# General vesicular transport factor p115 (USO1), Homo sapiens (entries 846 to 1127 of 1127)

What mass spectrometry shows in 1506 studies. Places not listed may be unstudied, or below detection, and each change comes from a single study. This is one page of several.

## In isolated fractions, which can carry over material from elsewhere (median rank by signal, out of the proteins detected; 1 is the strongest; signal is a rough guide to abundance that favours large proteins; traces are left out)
Expi293F cells, extracellular vesicles | #220 of 2900 (1 study)
substantia nigra pars compacta, neuromelanin granules | #150 of 1200 (1 study)
786-O cells, extracellular vesicles | #130 of 690 (1 study)
plasma cells, cell surface | #300 of 3500 (1 study)
K562 cells, lysosomal insoluble fraction | #310 of 3600 (1 study)
LNCaP cells, extracellular vesicles | #320 of 3800 (1 study)
MDA-MB-231 cells, sheddome supernatant | #260 of 2100 (1 study)
HBEC34-KT cells, culture medium | #450 of 5000 (1 study)
MCF-7 cells, extracellular vesicles | #280 of 2000 (1 study)
engineered vascular tissue, soluble extract | #660 of 8100 (1 study)
HCT116 cells, cytoplasm | #400 of 3000 (2 studies, 350 to 450)
fibroblasts, organelles (Homo sapiens with Murine respirovirus) | #630 of 6700 (1 study)
fetal cortex cerebroids, soluble ECM fraction | #410 of 2800 (1 study)
HEK293T cells, FUS droplets | #400 of 2400 (1 study)
Ewing sarcoma xenograft tumors, plasma membrane (Homo sapiens with Mus musculus) | #360 of 1800 (1 study)
HUVEC, culture medium | #480 of 3100 (1 study)
adipocytes, mitochondria | #380 of 2000 (1 study)
fibroblasts, organelles | #700 of 6700 (1 study)
cerebral cortex, synaptoneurosomes | #660 of 5400 (1 study)
HEK293 cells, polysome fractions 9-10 | #490 of 2900 (1 study)
brain, sarkosyl-insoluble fraction | #460 of 2500 (1 study)
AMO-1 cells, cell surface | #510 of 3000 (2 studies, 490 to 540)
fibroblasts, mitochondria-enriched membranes | #520 of 3100 (1 study)
iPSC-derived astrocytes, culture medium | #530 of 3100 (1 study)
appendix, lysosome-enriched fraction | #440 of 2100 (1 study)
pancreatic stellate cells, culture medium | #440 of 2100 (1 study)
IMR-90 cells, insoluble fraction | #820 of 7300 (1 study)
placenta, extracellular matrix | #320 of 1100 (1 study)
engineered vascular tissue, ECM-enriched extract (guanidine) | #860 of 7800 (1 study)
MM.1S cells, cell surface | #540 of 2900 (1 study)
AGS cells, extracellular vesicles (Homo sapiens with Helicobacter pylori) | #400 of 1600 (1 study)
spinal cord, synaptoneurosomes | #750 of 5500 (1 study)
foreskin fibroblasts, cytoplasm | #800 of 5900 (1 study)
BJ fibroblasts, protein aggregates | #410 of 1500 (1 study)
angular gyrus, sarkosyl-insoluble fraction | #920 of 7500 (1 study)
cancer-associated fibroblasts, culture medium | #680 of 4100 (1 study)
MDA-MB-231 cells, culture medium | #570 of 2800 (2 studies, 470 to 680)
MHCC97L cells, extracellular vesicles | #420 of 1500 (1 study)
bronchoalveolar lavage fluid, depleted of abundant proteins | #450 of 1700 (1 study)
KE-37 cells, centrosomes | #600 of 3000 (1 study)
HEK293T cells, microsomes | #880 of 6400 (1 study)
HCT116 cells, membranes | #610 of 3100 (2 studies, 390 to 830)
PANC-1 cells, extracellular vesicles | #560 of 2500 (1 study)
HEK293 cells, cytosol | #660 of 3500 (1 study)
HEK293 cells, soluble fraction | #740 of 4300 (1 study)
lung cancer cell lines, culture medium | #720 of 4100 (1 study)
U2OS cells, mitochondria-enriched membranes | #700 of 3900 (1 study)
JEG-3 cells, extracellular vesicles (Homo sapiens with Zika virus) | #460 of 1600 (1 study)
MHCCLM3 cells, extracellular vesicles | #440 of 1500 (1 study)
L363 cells, cell surface | #620 of 3000 (1 study)
MDA-MB-231 cells, cytosol | #760 of 4200 (1 study)
HEK293F cells, cytoplasm | #890 of 5700 (1 study)
MCF-12F cells, mitochondria | #530 of 2100 (1 study)
HEK293T cells, REEP5-positive ER membrane vesicles | #720 of 3700 (1 study)
virions (Human betaherpesvirus 5 with Homo sapiens) | #510 of 1800 (1 study)
HEK293 cells, culture medium | #610 of 2500 (1 study)
HEK293F cells, cytosol | #660 of 2900 (1 study)
nasal epithelial cells, mucus | #780 of 4000 (1 study)
pancreatic cancer cell lines, culture medium | #800 of 4100 (1 study)
iPSC-derived cortical neurons, insoluble fraction | #710 of 3200 (1 study)
HCT116 cells, culture medium | #620 of 2500 (1 study)
colorectal cancer cell lines, culture medium | #800 of 4100 (1 study)
MDA-MB-231 cells, nucleus | #860 of 4600 (1 study)
MDA-MB-468 cells, culture medium | #630 of 2400 (1 study)
retinal pigment epithelium, mitochondria-enriched fraction | #830 of 4100 (1 study)
Jurkat cells, extracellular vesicles | #870 of 4600 (1 study)
bronchial epithelial cells, mucus | #810 of 4000 (1 study)
brain microvascular endothelial cells, extracellular vesicles | #700 of 2900 (1 study)
PANC-1 cells, culture medium | #700 of 2800 (1 study)
MOLM-14 cells, extracellular vesicles | #710 of 2800 (1 study)
PC-3 cells, extracellular vesicles | #860 of 3600 (1 study)
ARH-77 cells, cell surface | #730 of 2500 (1 study)
NCI-H358 tumoroids, extracellular matrix extract | #740 of 2500 (1 study)
MDA-MB-231 cells, membranes | #970 of 4300 (1 study)
vascular smooth muscle cells, extracellular vesicles | #930 of 3900 (1 study)
umbilical vein endothelial cells, mitochondria (Homo sapiens with Acinetobacter baumannii) | #760 of 2600 (1 study)
HEK293F cells, microsomes | #900 of 3500 (1 study)
rhabdomyosarcoma cells, membranes | #1000 of 4500 (1 study)
RPMI 8226 cells, cell surface | #930 of 3400 (1 study)
iPSC-derived astrocytes, extracellular vesicles (Homo sapiens with JC polyomavirus) | #970 of 3600 (1 study)
induced pluripotent stem cells, mitochondria-enriched membranes | #920 of 3300 (1 study)
iPSC-derived astrocytes, extracellular vesicles | #990 of 3600 (1 study)
BEAS-2B cells, cytoplasm | #1000 of 3800 (1 study)
pancreatic cancer cell lines, cell surface | #1000 of 3600 (1 study)
kidney organoids, extracellular matrix | #1000 of 3500 (1 study)
HEK293 cells, nucleoplasm | #1000 of 3400 (1 study)
brain white matter, myelin | #1200 of 4600 (1 study)
kidney organoids, cellular fraction | #1100 of 4100 (1 study)
16HBE14o- cells, microvesicles | #1100 of 3800 (1 study)
liver, microsomes | #1100 of 3800 (1 study)
neuroblastoma xenograft, plasma membrane | #1200 of 4400 (1 study)
BLaER1 cells, chromatin | #1300 of 4800 (1 study)
naive pluripotent stem cells, chromatin | #1400 of 5600 (1 study)
fibroblasts, nucleus (Homo sapiens with Murine respirovirus) | #1500 of 6600 (1 study)
IMR-90 cells, soluble fraction | #1600 of 7100 (1 study)
iPSC-derived cardiac fibroblast matrix, decellularized extracellular matrix | #1500 of 5700 (1 study)
fibroblasts, nucleus | #1600 of 6600 (1 study)
LS1034 cells, culture medium | #1500 of 5700 (1 study)
LAPC-4 cells, extracellular vesicles | #1600 of 5600 (1 study)
metastatic melanoma tissue, extracellular vesicles | #1700 of 6000 (1 study)
A549 cells, early endosomes (Homo sapiens with Influenza A virus) | #2000 of 7400 (1 study)
glioblastoma cells, mitochondria-associated membranes | #2100 of 7500 (1 study)

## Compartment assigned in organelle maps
cytosol | U2OS cells, HFFF2 cells, SGBS preadipocytes, THP-1 cells, A549 cells
cytoplasm | MRC-5 cells, fibroblasts, HCT116 cells

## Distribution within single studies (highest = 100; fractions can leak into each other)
SK-BR-3 cells 100, HCC1954 cells 78, HCC1569 cells 73, BT-549 cells 73, down to MCF7 cells 51
HCC1419 cells 100, SUM149PT cells 89, MDA-MB-157 cells 76, HCC38 cells 74, down to MCF7 cells 51
hepatocytes 100, hepatic stellate cells 81, liver sinusoidal endothelial cells 57, Kupffer cells 45
induced pluripotent stem cells 100, HT-29 cells 57, RKO cells 48
EBV B lymphoblastoid cells cell surface 100, BV-173 cells cell surface 87, BEL-1 cells cell surface 73, SUP-B15 cells cell surface 69, down to KOPN-8 cells cell surface 35
ME-1 cells 100, EOL-1 cells 94, MOLM-13 cells 92, SET-2 cells 87, down to KG-1 cells 29
G-361 cells 100, RPMI-7951 cells 57, SK-MEL-1 cells 53, SK-MEL-3 cells 43, down to A375 cells 41
TT cells 100, SU.86.86 cells 58, KYSE-270 cells 39, COR-L24 cells 38
fractions of trophectoderm stem cells: whole 100, nanovesicles 41, extracellular vesicles 16
PLC/PRF/5 cells 100, SNU-182 cells 94, HepG2 cells 73, Huh7 cells 72, down to HLE cells 42
MM.1S cells extracellular vesicles 100, H929 cells extracellular vesicles 56, U266 cells extracellular vesicles 29
SW1990 cells 100, Panc 10.05 cells 80, PANC-1 cells 72, HPAC cells 58, down to MIA PaCa-2 cells 42
PLC/PRF/5 cells 100, SNU-182 cells 94, HepG2 cells 73, Huh7 cells 72, down to PH5CH cells 42
GIN28 cells 100, astrocytes 58, GIN8 cells 41, GIN31 cells 31
KURAMOCHI cells 100, OVSAHO cells 99, A2780 cells 84, SK-OV-3 cells 68, down to ES-2 cells 41
fractions of neural stem cells: cytosol 100, whole 82, nucleus 21
fractions of MDA-MB-231 cells: large extracellular vesicles 100, small extracellular vesicles 59, motile vesicles 26, blebbisomes 26

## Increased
22Rv1 prostate cancer cells vs benign RWPE-1 cells, both in MEM — human 22Rv1 prostate cancer cells vs human RWPE-1 benign prostate epithelial cells — 1.6× (n=3)
dBET6-resistant vs parental — human A1847 ovarian cancer cells — 1.5× (n=4)
EBV infection (14 days) vs uninfected — primary B cells isolated from human peripheral blood and cultured — 1.4× (n=3)
EBV infection (28 days) vs uninfected — primary B cells isolated from human peripheral blood and cultured — 1.5× (n=3)
triple-negative breast tumor vs matched adjacent non-tumor tissue — surgically resected breast tissue from patients with triple-negative breast cancer — 1.7× (n=9)
SARS-CoV-2 infection (24 h) vs mock — human Calu-3 cells — 1.3× (n=3)
Barrett's esophagus vs normal esophagus — esophageal biopsies from humans — 1.6× (n=5)
TSPAN3 overexpression vs CD63 overexpression — extracellular vesicles from human HEK-293T cells — 2.8× (n=3)
AIFM1 knockout vs wild type — AIFM1 complex size-exclusion fractions (100-200 kDa) of lysates from human HEK293T cells — 1.8× (n=4)
25 µM mitragynine (24 h) vs DMSO vehicle — human HT-29 colorectal adenocarcinoma cells — 1.8× (n=5)
50 µM mitragynine (24 h) vs DMSO vehicle — human HT-29 colorectal adenocarcinoma cells — 1.7× (n=5)
ionizing radiation-induced senescence vs proliferating cells — human hTERT RPE-1 retinal pigment epithelial cells — 1.8× (n=4)
induced hepatocytes vs iPSCs, both control — induced hepatocytes differentiated from human iPSCs in culture vs human induced pluripotent stem cells — 1.8× (n=5)
TNFα and IL-1β stimulation (14 days) vs unstimulated — small extracellular vesicles from the supernatant of human iPSC-derived astrocytes — 1.6× (n=5)
day 17 of differentiation vs day 0 iPSCs — human Ff-I01 iPSCs differentiated into hepatocyte-like cells in 2D culture — 2.9× (n=2)
day 21 of differentiation vs day 0 iPSCs — human Ff-I01 iPSCs differentiated into hepatocyte-like cells in 2D culture — 3.2× (n=3)
CTL019 CAR-T cells (3 days) vs no CAR-T cells, non-targeting control — human JeKo-1 mantle cell lymphoma cells with CRISPR activation — 1.7× (n=3)
ATP6V1E1 knockdown vs non-targeting control — lysosomes isolated by Lyso-IP from human K562 CRISPRi cells (total lysosomal extract) — 1.9× (n=3)
chromophobe renal cell carcinoma tumour vs adjacent healthy kidney tissue — adjacent non-tumour kidney tissue from patients with chromophobe renal cell carcinoma — 2× (n=10)
differentiation day 3 (72 h) vs proliferating myoblasts (day -1) — immortalized human KM155C25 skeletal muscle satellite cells — 1.5× (n=3)
differentiation day 4 (96 h) vs proliferating myoblasts (day -1) — immortalized human KM155C25 skeletal muscle satellite cells — 1.8× (n=3)
severe alcohol-related hepatitis vs alcohol-related cirrhosis — RIPA-insoluble protein fraction of human liver tissue — 1.9× (n=11)
10 nM R1881 vs ethanol vehicle — human LNCaP cells grown in charcoal-stripped serum medium — 1.7× (n=3)
fibrotic honeycomb airways vs non-fibrotic control airways — airway cells laser-microdissected from human lung tissue sections — 1.7× (n=6)
M1 macrophages vs monocytes — monocyte-derived myeloid cells from healthy human blood donors vs monocytes from healthy human blood donors — 1.9× (n=3)
M2 macrophages vs monocytes — monocyte-derived myeloid cells from healthy human blood donors vs monocytes from healthy human blood donors — 1.7× (n=3)
TGF-β1 (10 days) vs untreated — human MCF10A cells — 1.7× (n=2)
FGF2 (24 h) vs control — human MCF-7 breast cancer cells — 1.6× (n=3)
FGF4 (24 h) vs control — human MCF-7 breast cancer cells — 1.6× (n=3)
palbociclib (7 days) vs DMSO, in serum-containing medium — human MDA-MB-231 breast cancer cells — 1.6× (n=2)
palbociclib (7 days) vs DMSO, serum-free medium for the last 24 h — human MDA-MB-231 breast cancer cells — 1.6× (n=3)
palbociclib (7 days) vs DMSO — serum-free culture medium of human MDA-MB-231 breast cancer cells — 1.5× (n=3)
PMA vs untreated — human MO3.13 oligodendroglial cell line — 1.5× (n=3)
day 10 vs day 1 of differentiation, with IGF1 — primary human myotubes differentiated in culture from skeletal muscle myoblasts in serum-free medium — 1.6× (n=4)
JWJ-01-306 (5 days) vs DMSO — human pancreatic ductal adenocarcinoma cells — 1.7× (n=3)
day 59 duct-like organoids vs day 13 pancreatic progenitors — pancreatic cells differentiated in vitro from human embryonic stem cell line HUES8 — 1.5× (n=3)
10 µM TBBPA vs DMSO (8 days) — in vitro differentiated human SGBS adipocytes — 1.6× (n=4)
TNF plus cycloheximide (4 h) vs before treatment — culture supernatant of human THP-1 cells — 1.7× (n=4)
prostratin vs untreated — human U1 promonocytic cells latently infected with HIV-1 — 1.3× (n=3)

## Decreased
HIV-1 and SARS-CoV-2 co-infection vs mock — primary human brain astrocytes cultured from healthy cortical tissue — 1.3× (n=3)
c9+FTLD-TDP vs healthy control — brain tissue from human donors — 2.1× (n=10)
cortical organoids (BrainPhys medium) vs undifferentiated iPSCs — 10-week cortical organoids differentiated from human induced pluripotent stem cells vs human induced pluripotent stem cells (UCLiOO017-A-1 line) — 2.2× (n=3)
embryoid bodies vs iPSCs — embryoid bodies differentiated from human hi12 iPSCs vs human hi12 induced pluripotent stem cells — 1.6× (n=3)
embryoid body differentiation vs undifferentiated stem cells — embryoid bodies differentiated from human H9 embryonic stem cells vs human H9 embryonic stem cells — 1.4× (n=3)
embryoid body differentiation vs undifferentiated stem cells — embryoid bodies differentiated from human HS980 embryonic stem cells vs human HS980 embryonic stem cells — 1.5× (n=3)
neoplastic parenchyma vs histologically healthy acinar parenchyma — microdissected parenchymal regions of pancreas from pancreatic ductal adenocarcinoma patients — 1.6× (n=9)
cerebral amyloid angiopathy vs non-demented controls (Braak 0-3) — frontal cortex tissue homogenates from human donors — 1.6× (n=5)
cysteine-free medium vs complete medium (24 h) — human HEK293T cells — 1.6× (n=4)
HNF4A DNA-binding domain deletion vs wild type, at day 9 — hepatic progenitor cells (day 9 of differentiation) derived from human embryonic stem cells — 1.7× (n=4)
Ngn2-induced neurons (18 days) vs hiPSCs — human hiPSC-derived Ngn2-induced neurons vs human hiPSCs — 2.1× (n=2)
day 6 vs day 0 of neuronal differentiation — H9 human embryonic stem cells differentiating into induced neurons by NGN2 induction — 1.4× (n=2)
day 8 vs day 0 of neuronal differentiation — H9 human embryonic stem cells differentiating into induced neurons by NGN2 induction — 1.6× (n=2)
day 10 vs day 0 of neuronal differentiation — H9 human embryonic stem cells differentiating into induced neurons by NGN2 induction — 1.5× (n=2)
day 12 vs day 0 of neuronal differentiation — H9 human embryonic stem cells differentiating into induced neurons by NGN2 induction — 1.3× (n=2)
ATG12 knockout vs wild type — day-12 induced neurons derived from human H9 embryonic stem cells — 1.4× (n=3)
9 days of differentiation vs undifferentiated iPSCs — human iPSC-derived NGN2-induced glial-free excitatory neurons (igNeurons) differentiated from iPSCs — 1.5× (n=3)
day 14 of neuronal induction vs undifferentiated iPSCs — human iPSC-derived cells carrying doxycycline-inducible NGN2, cultured feeder-free — 1.8× (n=3)
day 3 of neuronal differentiation vs undifferentiated iPSCs — human KOLF2.1J iPSCs differentiated into neurons in culture — 2× (n=5)
day 7 of neuronal differentiation vs undifferentiated iPSCs — human KOLF2.1J iPSCs differentiated into neurons in culture — 1.7× (n=5)
day 10 of neuronal differentiation vs undifferentiated iPSCs — human KOLF2.1J iPSCs differentiated into neurons in culture — 1.5× (n=5)
day 14 of neuronal differentiation vs undifferentiated iPSCs — human KOLF2.1J iPSCs differentiated into neurons in culture — 1.7× (n=5); this study has 2 more such comparisons
day 5 vs day 0 of doxycycline-induced NGN3 differentiation — human NGN3-inducible iPSC-derived neurons (NGN3m line) differentiated in culture — 1.8× (n=3)
day 7 of differentiation vs day 0 iPSCs — human Ff-I01 iPSCs differentiated into hepatocyte-like cells in 2D culture — 1.4× (n=3)
day 9 of differentiation vs day 0 iPSCs — human Ff-I01 iPSCs differentiated into hepatocyte-like cells in 2D culture — 1.4× (n=3)
hepatocellular carcinoma tumor vs adjacent non-tumorous liver — immune cell-depleted cell pellets (tumor, hepatocyte and stromal cells) from liver tissue of patients with hepatocellular carcinoma — 1.6× (n=29)
formalin-fixed paraffin-embedded vs fresh frozen preservation — WHO grade I meningioma tumour tissue from patients — 1.6× (n=8)
differentiation time point 10 vs time point 1 — human iPSC-derived patterned motor neurons — 2.4× (n=2)
day 21 neural stem cells vs day 0 iPSCs — 3D neural stem cell spheroids derived from human SBAD2 iPSCs by neural induction vs human SBAD2 induced pluripotent stem cells — 1.8× (n=5)
acinar cell carcinoma vs normal — formalin-fixed paraffin-embedded pancreas tissue from people — 2× (n=9)
pancreatoblastoma vs normal — formalin-fixed paraffin-embedded pancreas tissue from people — 2.1× (n=9)
pancreatic ductal adenocarcinoma vs normal — formalin-fixed paraffin-embedded pancreas tissue from people — 2.2× (n=9)
signet ring carcinoma cells vs non-cancerous epithelial cells — laser-microdissected cells from formalin-fixed prostate tissue of a patient with signet ring cell carcinoma — 1.6× (n=3)
leiomyosarcoma vs undifferentiated pleomorphic sarcoma — formalin-fixed paraffin-embedded soft tissue sarcoma tumours from patients — 1.7× (n=10)
U266 EVs vs MM.1s EVs — extracellular vesicles from human U266 multiple myeloma cells vs extracellular vesicles from human MM.1s multiple myeloma cells — 3.3× (n=3)
32 °C vs 37 °C in CPSF6 knockdown cells — human U-2 OS osteosarcoma cells — 1.6× (n=4)

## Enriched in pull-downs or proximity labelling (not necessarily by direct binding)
TCL1A antibody pull-down vs IgG isotype control — immunoprecipitates from human chronic lymphocytic leukemia cells vs immunoprecipitates from human B-cell lysates — quantified only in CLL TCL1A IP (n=3)
APEX-KCNK3 pull-down vs YFP or empty-vector control — streptavidin pull-downs of biotinylated proteins from human cells expressing APEX constructs — 13× (n=3)
biotin labeling vs no biotin, both after bafilomycin A1 pretreatment — streptavidin pull-downs from human cells expressing miniTurbo-OPTN-GFP — 4× (n=4)
APEX2-ILK induced vs not induced — streptavidin pull-downs of BN2-labeled proteins from human cells with doxycycline-inducible APEX2-ILK — 2.1× (n=3)
45S rRNA FISH+ labeling vs control — streptavidin pull-downs of biotinylated proteins from fixed human cultured cells — 2.1× (n=3)
Kir2.1 Δ314-315 mutant BioID vs transmembrane control BioID — BirA*-FLAG bait BioID streptavidin pull-downs from human Flp-In T-REx 293 cells — 4.4× (n=3)
APEX-ABCC4 vs knockout cells without APEX construct, DMSO-treated — streptavidin pull-downs of APEX-ABCC4 proximity labeling in ABCC4-knockout HEK293 cells — quantified only in ABCC4 DMSO (n=2)
anti-SSBP1 antibody vs control IgG — antibody-guided proximity-labeling pull-downs from human HEK293T cells — 4.8× (n=3)
anti-TOMM20 antibody vs control IgG — antibody-guided proximity-labeling pull-downs from human HEK293T cells — 6.7× (n=3)
HDAC1-BirA* pull-down vs BirA*-NLS — streptavidin pull-downs from human HEK293T cells transiently expressing BirA* fusion proteins — 2.9× (n=3)
BirA*-PHF21A pull-down vs BirA*-NLS — streptavidin pull-downs from human HEK293T cells transiently expressing BirA* fusion proteins — 3.3× (n=3)
anti-FLAG pull-down of 3xFLAG-RIPK2 vs IgG control pull-down — immunoprecipitates from RIPK2-knockout human HEK293T cells transfected with RIPK2 constructs — 14× (n=4)
anti-FLAG pull-down of cytoplasmic (NES) 3xFLAG-RIPK2 vs IgG control pull-down — immunoprecipitates from RIPK2-knockout human HEK293T cells transfected with RIPK2 constructs — 18× (n=4)
GFP-TRIB2 pull-down vs GFP alone — anti-GFP pull-downs from human HEK293T cells transiently expressing GFP-fusion proteins — 2.9× (n=3)
APEX2-SEC12 vs APEX2 alone, in TECPR2 mutant cells — human 293T cells expressing APEX2 alone or APEX2-tagged ER exit site components — 3.8× (n=4)
APEX2-SEC13 vs APEX2 alone, in TECPR2 mutant cells — human 293T cells expressing APEX2 alone or APEX2-tagged ER exit site components — 3.9× (n=4)
APEX2-SEC16A vs APEX2 alone, in TECPR2 mutant cells — human 293T cells expressing APEX2 alone or APEX2-tagged ER exit site components — 11× (n=4)
APEX2-SEC23A vs APEX2 alone, in TECPR2 mutant cells — human 293T cells expressing APEX2 alone or APEX2-tagged ER exit site components — 17× (n=4); this study has 3 more such comparisons
ARL6IP1 homodimer (V1-ARL6IP1/V2-ARL6IP1) pull-down vs Venus control — GFP-Trap pull-downs from human HEK293T cells transiently expressing split-Venus constructs — 2.8× (n=3)
ARL6IP1-FAM134B heterodimer (V1-ARL6IP1/V2-FAM134B) pull-down vs Venus control — GFP-Trap pull-downs from human HEK293T cells transiently expressing split-Venus constructs — 3.8× (n=3)
FAM134C homodimer pull-down vs Venus fragments alone — anti-GFP pull-downs from human HEK293T cells transiently expressing split-Venus fragments — 3.7× (n=3)
SFB-FAM134B pull-down vs SFB-empty pull-down, both with non-targeting siRNA — pull-downs of SFB-tagged proteins from human HEK293T cells — 3.8× (n=3)
AIFM1-HA pull-down vs mock — anti-HA pull-downs from human HEK293T AIFM1 knockout cells — quantified only in AIFM1-HA (n=4)
TOMM22-FLAG pull-down vs empty vector pull-down — anti-FLAG pull-downs from mitochondria of human HEK293T cells — 3.4× (n=4)
BirA*-OPTN pull-down vs BirA* alone — streptavidin pull-downs from human hTERT RPE-1 cells after biotin labelling — 2.1× (n=3)
OPTN E50K-BirA* pull-down vs BirA* alone — streptavidin pull-downs from human hTERT RPE-1 cells after biotin labelling — 2.5× (n=2)
mEGFP-SEC22B pull-down vs mEGFP alone pull-down — GFP-Trap pull-downs from lentivirally transduced human HUVECs — quantified only in SEC22B-GFP (n=3)
Kv1.3-TurboID fusion pull-down vs non-TurboID control pull-down — streptavidin pull-downs of biotinylated proteins from human Jurkat T cells — quantified only in Kv1.3-TurboID (n=3)
Flag-UBL3 pull-down vs Flag-UBL3 C113/114A mutant pull-down — anti-FLAG pull-downs from human MDA-MB-231 cells — 5.8× (n=3)
IFNAR1-TurboID vs Lyn11-GFP-TurboID, no IFN-α2 — streptavidin pull-downs of biotinylated proteins from human MRC-5/hTERT lung fibroblasts expressing TurboID fusions — quantified only in IFNAR1 0 min (n=2)
IFNAR1-TurboID vs Lyn11-GFP-TurboID, both with IFN-α2 for 20 min — streptavidin pull-downs of biotinylated proteins from human MRC-5/hTERT lung fibroblasts expressing TurboID fusions — quantified only in IFNAR1 20 min (n=3)
IFNAR2-TurboID vs Lyn11-GFP-TurboID, no IFN-α2 — streptavidin pull-downs of biotinylated proteins from human MRC-5/hTERT lung fibroblasts expressing TurboID fusions — quantified only in IFNAR2 0 min (n=3)
surface-biotinylated capture vs control capture, hypoxia — streptavidin pull-downs from patient-derived glioblastoma culture U3017MG — 5.1× (n=3)
endocytosed biotinylated capture vs control capture, hypoxia — streptavidin pull-downs from patient-derived glioblastoma culture U3017MG — 5.3× (n=3)
surface biotinylation pull-down vs non-biotinylated control — KMT2A-rearranged B-cell precursor acute lymphoblastic leukemia patient-derived xenograft cells isolated from spleens of NSG mice — 2.3× (n=11)
GFP-FAM134B pull-down vs GFP alone — anti-GFP pull-downs from human U2OS cells — 2.3× (n=3)
Rab3b-APEX2 pull-down vs NES-APEX2 pull-down — streptavidin pull-downs of biotinylated proteins from human umbilical vein endothelial cells (HUVEC) — 2.9× (n=3)

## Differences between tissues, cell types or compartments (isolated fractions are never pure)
late vs early endosomes, infected without amphotericin B — Homo sapiens A549 cells — 1.7× lower (n=3)
density fraction 4 (endo-lysosomal-enriched EVs) vs fraction 1 (plasma membrane-enriched EVs) — extracellular vesicles isolated by density gradient from postmortem brain tissue of individuals with Alzheimer's disease — 2.5× higher (n=8)
density fraction 8 vs fraction 1 — extracellular vesicles isolated by density gradient from postmortem brain tissue of individuals with Alzheimer's disease — 2.1× higher (n=5)
cancer-associated fibroblasts vs cancer cell lines — Homo sapiens — 2× higher (n=3)
P1 subpopulation vs unfractionated bulk sEVs — Homo sapiens cardiac progenitor cells extracellular vesicles — 2× lower (n=4)
nucleus vs cytosol, resting cells — Homo sapiens CD4+ T cells — 2.9× lower (n=3)
membrane/organelle fraction vs cytosol, resting cells — Homo sapiens CD4+ T cells — 1.6× lower (n=3)
isolated cerebral vessels vs bulk cortical tissue — cortical brain tissue of healthy adult humans — 2.2× lower (n=4)
nucleus vs cytoplasm in mock-infected cells — Homo sapiens cultured cells — 20× lower (n=4)
supermeres vs extracellular vesicle pellet, 2D culture — conditioned medium of human DiFi colorectal cancer cells — 2.7× higher (n=3)
supermeres vs extracellular vesicle pellet, 3D culture — conditioned medium of human DiFi colorectal cancer cells — 7.4× lower (n=3)
nuclear vs cytoplasmic fraction, mock-infected — Homo sapiens foreskin fibroblasts — 5.6× lower (n=3)
nuclear fraction vs cytoplasmic fraction — Homo sapiens HEK293F cells — 2.2× lower (n=4)
microsomes vs cell lysate — human HEK293T cells expressing cleavable epitope-tagged REEP5 — 1.3× lower (n=3)
microsomes vs cell lysate — human HEK293T cells expressing cleavable epitope-tagged SEC61b — 1.5× lower (n=3)
HepG2 cells vs PH5CH hepatocytes — Homo sapiens — 1.7× higher (n=3)
HT-29 cells vs iPSCs — Homo sapiens — 1.7× lower (n=3)
hiPS cells vs HEK293 cells, both carrying inducible KRAB-dCas9 — Homo sapiens — 2.5× higher (n=3)
KURAMOCHI vs NIHOVCAR3 cells — Homo sapiens — 1.5× higher (n=6)
KURAMOCHI vs CAOV3 cells — Homo sapiens — 1.7× higher (n=6)
liver sinusoidal endothelial cells vs hepatocytes — Homo sapiens — 1.8× lower (n=3)
MoVes vs small EVs — extracellular vesicles from human MDA-MB-231 breast cancer cells — 2.2× lower (n=3)
monocytes vs CD8+ T cells — Homo sapiens — 1.8× higher (n=4)
extracellular vesicle fraction vs soluble factor fraction — serum-free conditioned medium of human MRC5 lung fibroblasts — 3.8× lower (n=5)
nucleus vs whole cell input — human neural stem cells — 3.8× lower (n=4)
nucleus vs cytosol — human neural stem cells — 4.7× lower (n=4)
PC3 vs 22RV1 cells, both vehicle controls in full medium — Homo sapiens — 2.3× higher (n=2)
RKO cells vs iPSCs — Homo sapiens — 2.1× lower (n=3)
SCC-25 cells vs HSC-6 cells — Homo sapiens — 2.1× higher (n=3)
small membrane-bound remnants vs cell lysate — human SW480 colorectal cancer cells — 3.2× higher (n=3)
small extracellular vesicles vs cell lysate — human SW620 colorectal cancer cells — 4.1× lower (n=3)
small membrane-bound remnants vs cell lysate — human SW620 colorectal cancer cells — 2× higher (n=3)
extracellular vesicles vs whole cell lysate — Homo sapiens trophectoderm stem cells — 5.7× lower (n=6)

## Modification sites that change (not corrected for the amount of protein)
K677 acetylation (O60763): HDAC3 knockout with catalytically inactive HDAC3 vs wild type — human HAP1 cells — 1.4× lower (n=3)
K815 acetylation (O60763): HDAC3 knockout with catalytically inactive HDAC3 vs wild type — human HAP1 cells — 1.4× lower (n=3)
K924 acetylation (O60763): HDAC3 knockout with catalytically inactive HDAC3 vs wild type — human HAP1 cells — 1.5× lower (n=3)
S106 phosphorylation (O60763): 10% serum (10 min) vs untreated — human BT-474 cells — 1.7× lower (n=4)
S106 phosphorylation (O60763): 10% serum (10 min) vs untreated — human ML-1 cells — 2.3× lower (n=4)
S780 phosphorylation (O60763): 10% serum (10 min) vs untreated — human cardiac myocytes (HCM) in culture — 11× higher (n=4)
S828 phosphorylation (O60763): 10% serum (10 min) vs untreated — human cardiac myocytes (HCM) in culture — 11× lower (n=4)
S851 phosphorylation (O60763): brigatinib (2.5 µM, 24 h) vs untreated — human OVCAR-8 ovarian cancer cells — 1.6× lower (n=3)
S942 phosphorylation (O60763): CRP-XL (10 µg/ml, 5 min) vs resting — washed blood platelets from healthy adult volunteers — 1.6× lower (n=5)
S942 phosphorylation (O60763): calcium ionophore-derived EVs (30 min) vs PBS — human HMEC-1 microvascular endothelial cells — 1.7× higher (n=3)
S942 phosphorylation (O60763): USP7 inhibitor (4 h) vs untreated — human retinal pigment epithelial cells — 1.4× lower (n=2)
S942 phosphorylation (O60763): okadaic acid vs untreated — human retinal pigment epithelial cells — 1.5× lower (n=3)
S942 phosphorylation (O60763): DYRK1B-SFB overexpression (doxycycline, 36 h) vs DYRK1B control line — human RPE1 epithelial cells — 1.4× higher (n=2)
S942 phosphorylation (O60763): LB-100 (4 µM, 12 h) vs untreated — human SW-480 colorectal adenocarcinoma cells — 2× higher (n=4)
S952 phosphorylation (O60763): differentiated adipocytes (solvent) vs preadipocytes — differentiated human SGBS adipocytes at day 12 vs human SGBS preadipocytes — 4× lower (n=4)
S952 phosphorylation (O60763): LB-100 (4 µM, 12 h) vs untreated — human SW-480 colorectal adenocarcinoma cells — 1.9× higher (n=4)